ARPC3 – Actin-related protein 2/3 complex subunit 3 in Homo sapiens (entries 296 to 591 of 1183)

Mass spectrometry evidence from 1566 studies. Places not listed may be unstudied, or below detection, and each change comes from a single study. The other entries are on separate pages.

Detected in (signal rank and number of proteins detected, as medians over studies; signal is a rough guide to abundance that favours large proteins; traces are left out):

• OCI cells: no. 510 of 2900 (1 study)
• jejunal mucosa: no. 760 of 6400 (1 study)
• epithelium overlying fibroblastic foci: no. 480 of 2500 (1 study)
• keratinocytes: no. 610 of 4100 (6 studies, 290 to 1100)
• substantia nigra: no. 680 of 5000 (2 studies, 620 to 740)
• MRC-5 cells: no. 570 of 3500 (3 studies, 490 to 990)
• RPE1 cells: no. 530 of 3000 (5 studies, 350 to 600)
• esophagus: no. 560 of 3400 (5 studies, 190 to 1400)
• amnion: no. 440 of 2100 (1 study)
• PANC-1 and stellate cell co-culture: no. 450 of 2200 (1 study)
• dorsolateral prefrontal cortex: no. 510 of 2800 (1 study)
• peripheral blood AML blasts: no. 720 of 5500 (1 study)
• alveolar type 2 epithelial cells: no. 500 of 2600 (1 study)
• HL-60 cells: no. 720 of 5400 (5 studies, 210 to 1200)
• BLM cells: no. 870 of 7700 (1 study)
• PLB-985 cells: no. 760 of 5900 (1 study)
• pancreatic stellate cells: no. 510 of 2600 (2 studies, 280 to 740)
• lentoid bodies: no. 930 of 8700 (1 study)
• C3A cells: no. 580 of 3400 (1 study)
• meibomian gland carcinoma cells: no. 610 of 3800 (1 study)
• bronchial epithelial cells (Homo sapiens with Severe acute respiratory syndrome coronavirus 2): no. 730 of 5400 (1 study)
• colon submucosa/wall: no. 550 of 3000 (1 study)
• high-grade glioma: no. 590 of 3500 (2 studies, 480 to 690)
• LOUCY cells: no. 600 of 3600 (1 study)
• prostate: no. 500 of 2500 (3 studies, 450 to 940)
• bronchial epithelial cells (Homo sapiens with Severe acute respiratory syndrome-related coronavirus): no. 740 of 5400 (1 study)
• triple-negative breast cancer cells: no. 480 of 2300 (1 study)
• SH-SY5Y cells: no. 850 of 7100 (16 studies, middle half 660 to 1000)
• pancreatic cancer cells: no. 800 of 6300 (3 studies, 570 to 2000)
• RD cells: no. 900 of 7700 (2 studies, 790 to 1000)
• osteoblasts: no. 860 of 7100 (1 study)
• HT-29 cells: no. 860 of 7100 (6 studies, 220 to 2800)
• HFFF2 cells (Homo sapiens with Human betaherpesvirus 5): no. 850 of 6800 (1 study)
• OV81.2 cells: no. 870 of 7200 (1 study)
• ML-2 cells: no. 790 of 5800 (1 study)
• Jurkat cells: no. 780 of 5600 (19 studies, middle half 540 to 1100)
• N/TERT keratinocytes: no. 710 of 4700 (1 study)
• blood: no. 600 of 3400 (1 study)
• MCF10A cells: no. 610 of 3400 (11 studies, middle half 490 to 880)
• hCMEC/D3 cells: no. 770 of 5500 (2 studies, 590 to 950)
• distal colon: no. 410 of 1600 (1 study)
• fibroblasts: no. 790 of 5700 (6 studies, 200 to 1300)
• KG-1 cells: no. 820 of 6000 (1 study)
• pancreatic duct-like organoids: no. 760 of 5200 (2 studies, 750 to 760)
• hematopoietic stem cells: no. 620 of 3500 (1 study)
• cardiac organoids: no. 760 of 5200 (2 studies, 760 to 770)
• SK-MEL-28 cells: no. 880 of 7000 (2 studies, 770 to 1000)
• A549-ACE2 cells (Homo sapiens with Severe acute respiratory syndrome-related coronavirus): no. 800 of 5700 (1 study)
• fibroblasts (Homo sapiens with Murine respirovirus): no. 910 of 7300 (1 study)
• HaCaT cells (Homo sapiens with Human alphaherpesvirus 1): no. 810 of 5800 (1 study)
• patient-derived tumoroids: no. 870 of 6600 (1 study)
• U937 cells: no. 780 of 5400 (6 studies, 260 to 1900)
• cerebral cortex: no. 720 of 4600 (6 studies, 320 to 1700)
• differentiated neural progenitor cells: no. 820 of 5900 (1 study)
• lung airway cells: no. 410 of 1500 (1 study)
• neural progenitor cells: no. 870 of 6500 (4 studies, 610 to 970)
• RS4;11 cells: no. 830 of 5800 (1 study)
• HEK293 Flp-In cells: no. 1000 of 8400 (1 study)
• colorectal cancer organoids: no. 740 of 4600 (4 studies, 510 to 1200)
• nasal secretions: no. 400 of 1400 (1 study)
• LS180 cells: no. 1100 of 11000 (1 study)
• MelJuSo cells: no. 780 of 5000 (2 studies, 620 to 940)
• BT-549 cells: no. 850 of 5900 (4 studies, 490 to 2200)
• intrahepatic cholangiocarcinoma cell lines: no. 570 of 2700 (1 study)
• buccal epithelial cells: no. 230 of 440 (1 study)
• ileum: no. 660 of 3500 (1 study)
• OE19 cells: no. 630 of 3200 (1 study)
• bronchoalveolar lavage fluid: no. 470 of 1800 (5 studies, 380 to 720)
• HPAC cells: no. 540 of 2400 (3 studies, 510 to 580)
• ACHN cells: no. 650 of 3400 (1 study)
• ChiPS4 cells: no. 690 of 3900 (1 study)
• ECRF24 cells: no. 640 of 3300 (1 study)
• iPSC-derived cardiomyocytes: no. 870 of 6000 (7 studies, 770 to 2800)
• Caco-2 cells: no. 780 of 4900 (6 studies, 490 to 1400)
• iPSC-derived myoblasts: no. 850 of 5700 (1 study)
• proximal colon: no. 440 of 1600 (1 study)
• KURAMOCHI cells: no. 800 of 5100 (1 study)
• placental villi (Homo sapiens with Zika virus): no. 640 of 3200 (1 study)
• U-87 MG cells: no. 820 of 5200 (4 studies, 250 to 970)
• KG-1a cells: no. 880 of 6000 (1 study)
• JSQ-3 cells: no. 650 of 3300 (1 study)
• iPSC-derived neurons: no. 940 of 6800 (6 studies, 350 to 5600)
• neural stem cell spheroids: no. 590 of 2600 (1 study)
• coronary artery endothelial cells: no. 710 of 3900 (4 studies, 200 to 1100)
• mature monocyte-derived dendritic cells (Homo sapiens with human herpesvirus 1): no. 700 of 3800 (1 study)
• SK-OV-3 cells: no. 720 of 3900 (5 studies, 630 to 1400)
• MD55A3 cells: no. 1000 of 7700 (1 study)
• infrarenal aorta: no. 550 of 2300 (1 study)
• ocular surface: no. 460 of 1600 (1 study)
• olfactory mucosa: no. 660 of 3300 (1 study)
• MCF7 cells: no. 740 of 4200 (36 studies, middle half 590 to 1100)
• synovial fibroblasts: no. 730 of 4100 (2 studies, 600 to 870)
• bone marrow stromal stem cells: no. 700 of 3700 (1 study)
• differentiated SH-SY5Y cells: no. 420 of 1300 (1 study)
• SW480 and SW620 cells: no. 700 of 3700 (1 study)
• jejunal enterocytes: no. 910 of 6200 (1 study)
• MDA-MB-231 cells: no. 760 of 4300 (38 studies, middle half 540 to 1300)
• 1321N1 cells: no. 1200 of 11000 (1 study)
• wound fluid: no. 320 of 750 (1 study)
• T24 cells: no. 880 of 5700 (3 studies, 720 to 1200)
• Caki-1 cells: no. 550 of 2200 (3 studies, 450 to 800)
• intermediate monocytes: no. 750 of 4100 (1 study)
• placental villi: no. 660 of 3200 (1 study)
• glomerulus: no. 500 of 1800 (5 studies, 360 to 710)
• H460 cells: no. 810 of 4800 (2 studies, 710 to 920)
• glioblastoma: no. 690 of 3400 (8 studies, middle half 560 to 850)
• hepatocyte-like cells: no. 680 of 3300 (1 study)
• A549 cells: no. 930 of 6200 (30 studies, middle half 680 to 1300)
• articular cartilage: no. 740 of 3800 (2 studies, 400 to 1100)
• saliva: no. 340 of 810 (6 studies, 180 to 430)
• intervertebral disc (Homo sapiens with Mycobacterium tuberculosis): no. 440 of 1400 (1 study)
• Capan-2 cells: no. 580 of 2400 (3 studies, 480 to 840)
• SK-N-SH cells (Homo sapiens with West Nile virus): no. 680 of 3200 (1 study)
• adrenal gland: no. 950 of 6300 (3 studies, 350 to 1700)
• MIA PaCa-2 cells: no. 850 of 5100 (13 studies, middle half 710 to 1100)
• bronchoalveolar lavage fluid (Homo sapiens with Severe acute respiratory syndrome coronavirus 2): no. 320 of 720 (1 study)
• 143B cells: no. 800 of 4500 (1 study)
• SF188 cells: no. 630 of 2800 (1 study)
• HAP1 cells: no. 1000 of 7000 (12 studies, middle half 720 to 1900)
• fibroblasts (Homo sapiens with human cytomegalovirus): no. 980 of 6600 (1 study)
• A-498 cells: no. 880 of 5300 (2 studies, 710 to 1000)
• air-liquid interface bronchial epithelial cultures (Homo sapiens with Rhinovirus C): no. 530 of 1900 (1 study)
• thrombus: no. 510 of 1800 (2 studies, 170 to 840)
• adipose tissue mast cells: no. 660 of 3000 (1 study)
• bile: no. 540 of 2000 (2 studies, 500 to 590)
• frontal cortex: no. 720 of 3500 (6 studies, 270 to 2000)
• jejunal enteroids: no. 990 of 6700 (1 study)
• induced pluripotent stem cells: no. 1000 of 7200 (19 studies, middle half 690 to 1600)
• primary hepatocytes: no. 850 of 4900 (3 studies, 850 to 1100)
• SCC61 cells: no. 700 of 3300 (1 study)
• HPAF-II cells: no. 640 of 2700 (3 studies, 440 to 740)
• paraganglioma: no. 720 of 3500 (1 study)
• exocrine pancreas parenchyma: no. 610 of 2500 (1 study)
• BT-474 cells: no. 940 of 5800 (4 studies, 660 to 2600)
• skin mast cells: no. 660 of 2900 (1 study)
• SCaBER cells: no. 900 of 5400 (1 study)
• cerebral organoids: no. 900 of 5400 (9 studies, middle half 360 to 1000)
• SW620 cells: no. 870 of 5000 (6 studies, 380 to 1300)
• colon: no. 810 of 4300 (8 studies, middle half 480 to 1100)
• pheochromocytoma cells: no. 750 of 3600 (1 study)
• SK-MEL-239 cells: no. 850 of 4700 (1 study)
• interventricular septum: no. 920 of 5400 (1 study)
• Hs 766T cells: no. 610 of 2400 (2 studies, 610 to 620)
• astrocytes (Homo sapiens with Severe acute respiratory syndrome coronavirus 2): no. 930 of 5600 (1 study)
• SK-N-SH cells (Homo sapiens with Japanese encephalitis virus): no. 710 of 3200 (1 study)
• terminal ileum: no. 490 of 1500 (1 study)
• enteroids: no. 1000 of 6300 (1 study)
• neuroepithelial stem cells: no. 720 of 3200 (1 study)
• SGBS preadipocytes: no. 640 of 2600 (1 study)
• ascending colon: no. 600 of 2300 (1 study)
• iPSC-derived podocytes: no. 740 of 3400 (1 study)
• LS1034 cells: no. 1100 of 7900 (1 study)
• mammary epithelial and breast cancer cell lines: no. 840 of 4300 (1 study)
• subcutaneous adipose tissue: no. 710 of 3100 (4 studies, 490 to 1200)
• EA.hy926 cells: no. 1100 of 7900 (2 studies, 1100 to 1200)
• pancreatic neuroendocrine neoplasm: no. 1100 of 7000 (1 study)
• iPSC-derived cardiomyocyte differentiation culture: no. 840 of 4400 (1 study)
• Huh7 cells: no. 1100 of 7000 (12 studies, middle half 910 to 1400)
• trophoblast stem cells: no. 930 of 5200 (2 studies, 490 to 1400)
• pluripotent stem cells: no. 960 of 5600 (1 study)
• ovary: no. 770 of 3600 (2 studies, 640 to 900)
• Huh1 cells: no. 990 of 5900 (2 studies, 380 to 1600)
• urinary bladder: no. 870 of 4600 (1 study)
• DKFZ-BT40 cells: no. 970 of 5600 (1 study)
• cartilage chondrocytes: no. 720 of 3100 (1 study)
• HSB-2 cells: no. 750 of 3300 (1 study)
• HK-2 cells: no. 880 of 4600 (2 studies, 710 to 1100)
• lymph node: no. 580 of 2000 (1 study)
• white matter: no. 720 of 3100 (4 studies, 410 to 1500)
• KM12 cells: no. 960 of 5500 (2 studies, 470 to 1500)
• mature monocyte-derived dendritic cells: no. 800 of 3800 (1 study)
• upper respiratory tract swabs (Homo sapiens with Severe acute respiratory syndrome coronavirus 2): no. 450 of 1200 (1 study)
• iPSC-derived cardiac cells: no. 1100 of 6800 (1 study)
• pluripotent stem cell-derived neurons: no. 840 of 4100 (1 study)
• SK-N-SH cells: no. 760 of 3300 (1 study)
• Huh7 xenograft tumor (Homo sapiens with Mus musculus): no. 880 of 4400 (1 study)
• AMO-1 cells: no. 830 of 3900 (2 studies, 560 to 1100)
• SeAx cells: no. 780 of 3500 (1 study)
• OECM-1 cells: no. 1100 of 6700 (1 study)
• CuFi-5 cells: no. 800 of 3700 (1 study)
• MRC-5 cells (Homo sapiens with Simian adenovirus Y25 with Severe acute respiratory syndrome coronavirus 2): no. 1000 of 5900 (1 study)
• NB1 cells: no. 1200 of 8300 (2 studies, 850 to 1600)
• ME-1 cells: no. 1000 of 5800 (1 study)
• gastric cancer cell lines: no. 1200 of 7500 (1 study)
• A2780 cells: no. 1000 of 6100 (4 studies, 600 to 1500)
• 2102Ep cells: no. 760 of 3200 (1 study)
• germinal vesicle oocytes: no. 1000 of 6000 (1 study)
• PC-3 cells: no. 1000 of 5800 (10 studies, middle half 580 to 1600)
• hepatic progenitor cells: no. 790 of 3400 (1 study)
• SK-N-BE(2) cells: no. 1100 of 6600 (2 studies, 400 to 1800)
• abdominal aorta: no. 330 of 600 (1 study)
• brown adipocytes: no. 760 of 3100 (1 study)
• A431/CCKBR cells: no. 810 of 3500 (1 study)
• breast: no. 650 of 2300 (6 studies, 460 to 1600)
• craniopharyngioma: no. 820 of 3600 (1 study)
• C1R cells: no. 650 of 2200 (1 study)
• uterine fluid: no. 680 of 2400 (1 study)
• OVCAR-8 cells: no. 1100 of 6000 (3 studies, 420 to 2500)
• iPSC-derived astrocytes: no. 1100 of 6800 (4 studies, 260 to 2100)
• SW48 cells: no. 810 of 3400 (1 study)
• A375 cells: no. 1100 of 5800 (15 studies, middle half 880 to 1400)
• synovial fluid: no. 310 of 490 (1 study)
• GAMG cells: no. 1200 of 7000 (2 studies, 1100 to 1200)
• Caki-2 cells: no. 800 of 3300 (1 study)
• honeycomb cyst airway: no. 830 of 3500 (1 study)
• mural thrombus: no. 580 of 1700 (1 study)
• GP2d cells: no. 1100 of 6200 (1 study)
• RKO cells: no. 1000 of 5600 (8 studies, middle half 880 to 1100)
• hippocampus: no. 900 of 4100 (3 studies, 440 to 950)
• 293T cells (Homo sapiens with Severe acute respiratory syndrome coronavirus 2): no. 1200 of 7600 (1 study)
• peripheral blood mononuclear cells: no. 1100 of 5900 (5 studies, 230 to 1600)
• 3D intestinal model (Homo sapiens with Entamoeba histolytica): no. 500 of 1200 (1 study)
• brain: no. 940 of 4500 (4 studies, 470 to 1300)
• placenta barrier model: no. 1200 of 7000 (1 study)
• sonicate fluid: no. 610 of 1900 (2 studies, 580 to 640)
• colon cancer cells: no. 1100 of 6100 (1 study)
• H1944 cells: no. 730 of 2700 (1 study)
• U2OS cells: no. 1000 of 5000 (19 studies, middle half 830 to 1400)
• WM239A cells: no. 1200 of 7200 (1 study)
• H9 embryonic stem cells: no. 960 of 4600 (1 study)
• MOLT-16 cells: no. 830 of 3400 (1 study)
• bone marrow plasma cells: no. 1000 of 4900 (2 studies, 510 to 1500)
• BeWo b30 cells: no. 910 of 4000 (1 study)
• Huh-7 Lunet cells: no. 750 of 2700 (1 study)
• CD34+ bone marrow cells: no. 920 of 4100 (1 study)
• HPDE cells: no. 730 of 2500 (1 study)
• DLD-1 cells: no. 890 of 3800 (9 studies, middle half 630 to 950)
• SUIT-2 cells: no. 690 of 2300 (2 studies, 600 to 790)
• giant cell tumor of bone cells: no. 1200 of 7000 (1 study)
• olfactory bulb: no. 800 of 3000 (2 studies, 680 to 920)
• SNU-423 cells: no. 1200 of 6600 (1 study)
• ES-2 cells: no. 1000 of 4800 (1 study)
• MOLT-4 cells: no. 1100 of 5600 (2 studies, 920 to 1300)
• EBC-1 cells: no. 1000 of 5000 (2 studies, 430 to 1600)
• glioblastoma stem cells: no. 790 of 2900 (2 studies, 750 to 830)
• acute myeloid leukemia cells: no. 950 of 4300 (1 study)
• MO3.13 cells: no. 650 of 2000 (3 studies, 290 to 860)
• dermis: no. 730 of 2500 (2 studies, 390 to 1100)
• WM-266-4 cells: no. 730 of 2500 (1 study)
• HEK293T cells (Homo sapiens with Human immunodeficiency virus 1): no. 440 of 890 (1 study)
• endothelial cells: no. 970 of 4300 (1 study)
• heart left ventricle: no. 1100 of 5500 (3 studies, 750 to 1200)
• HEL cells: no. 1100 of 5500 (1 study)
• anterior lens capsule: no. 1100 of 5500 (1 study)
• JHOC-5 cells: no. 1200 of 6900 (2 studies, 1200 to 1300)
• epithelial cells: no. 790 of 2900 (1 study)
• ARPE-19 cells: no. 1200 of 6600 (2 studies, 260 to 2100)
• ovarian carcinoma: no. 980 of 4400 (1 study)
• 786-O cells: no. 650 of 1900 (2 studies, 550 to 740)
• H4 neuroglioma cells: no. 870 of 3500 (1 study)
• A549 cells (Homo sapiens with Influenza B virus): no. 1100 of 5300 (1 study)
• adipocytes: no. 910 of 3700 (2 studies, 430 to 1400)
• MCF7 and T47D cells: no. 1300 of 7400 (1 study)
• UT-7 cells: no. 1100 of 5900 (1 study)
• cultured cancer cells: no. 1400 of 8300 (1 study)
• cancer cell lines: no. 1300 of 6900 (2 studies, 860 to 1600)
• LNCaP cells: no. 1200 of 6000 (7 studies, 440 to 2600)
• HepG2 cells: no. 1200 of 6000 (20 studies, middle half 880 to 1500)
• premotor cortex: no. 920 of 3700 (1 study)
• SNU-C5 cells (Homo sapiens with Escherichia coli): no. 1400 of 9100 (1 study)
• SNU-C5 cells: no. 1300 of 8000 (1 study)
• kidney: no. 840 of 3100 (8 studies, middle half 630 to 1000)
• iPSC-derived neuronal cells: no. 1300 of 7600 (1 study)
• patient-derived glioblastoma cells: no. 970 of 4100 (1 study)
• MEL202 R625G-DEG cells: no. 1400 of 7900 (1 study)
• liver: no. 1000 of 4700 (20 studies, middle half 710 to 1300)
• NCI-H1975 cells: no. 1100 of 5500 (2 studies, 760 to 1500)
• U251 cells: no. 1100 of 5400 (3 studies, 520 to 1200)
• left ventricle: no. 1100 of 5000 (5 studies, 860 to 1400)
• left atrium: no. 1100 of 5300 (1 study)
• astrocytes (Homo sapiens with Human immunodeficiency virus 1 with Severe acute respiratory syndrome coronavirus 2): no. 1100 of 5600 (1 study)
• telencephalic organoids: no. 1200 of 5900 (1 study)
• HEK293T cells: no. 1100 of 5500 (41 studies, middle half 920 to 1600)
• blastocyst: no. 1200 of 5800 (1 study)
• nasal epithelium ALI culture: no. 1000 of 4300 (1 study)
• 293T cells: no. 1100 of 5400 (2 studies, 1100 to 1200)
• 2-cell embryo: no. 1200 of 6100 (1 study)
• SUP-T1 cells: no. 800 of 2700 (2 studies, 690 to 920)
• nasal epithelium ALI culture (Homo sapiens with Severe acute respiratory syndrome coronavirus 2): no. 1000 of 4300 (1 study)
• UMRC-2 cells: no. 760 of 2400 (1 study)
• breast cell lines: no. 750 of 2300 (1 study)
• frontal lobe: no. 840 of 3000 (1 study)
• HaCaT cells: no. 780 of 2500 (9 studies, middle half 660 to 950)
• prefrontal cortex: no. 630 of 1600 (3 studies, 480 to 2200)
• alveoli: no. 580 of 1400 (1 study)
• A673 cells: no. 1200 of 5900 (2 studies, 1000 to 1400)
• prostate tumor xenograft: no. 600 of 1500 (1 study)
• NLF cells: no. 940 of 3600 (1 study)
• T-REx-293 cells: no. 1300 of 7100 (2 studies, 1200 to 1400)
• retinal pigment epithelium: no. 1300 of 7100 (1 study)
• NCI-H1568 cells: no. 1300 of 7200 (1 study)
• LUHMES cells: no. 1100 of 4700 (2 studies)
• BJ fibroblasts: no. 790 of 2500 (1 study)
• NIH:OVCAR-3 cells: no. 1100 of 4900 (1 study)
• 22Rv1 cells: no. 1100 of 5100 (9 studies, middle half 980 to 1500)
• PL45 cells: no. 790 of 2500 (1 study)